**Compounds identified in dried Mediterranean oregano leaves (Origanum vulgare)**

Dried leaves of Mediterranean oregano, a culinary herb of the mint family, were extracted and analysed by liquid chromatography with tandem mass spectrometry. Compounds were named by library matching of their fragmentation spectra, as part of a broad survey of foods.

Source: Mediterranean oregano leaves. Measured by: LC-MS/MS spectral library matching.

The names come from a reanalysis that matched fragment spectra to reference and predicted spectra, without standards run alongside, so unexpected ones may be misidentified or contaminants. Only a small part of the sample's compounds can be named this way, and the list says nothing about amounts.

12-Hydroxyjasmonic acid
Riboflavin
Scutellarein tetramethyl ether
Tyrosine

Scutellarein tetramethyl ether is a polymethoxylated flavone, a class of compound that accumulates on the leaf surface of Lamiaceae herbs. 12-Hydroxyjasmonic acid is a breakdown product of the plant stress hormone jasmonic acid.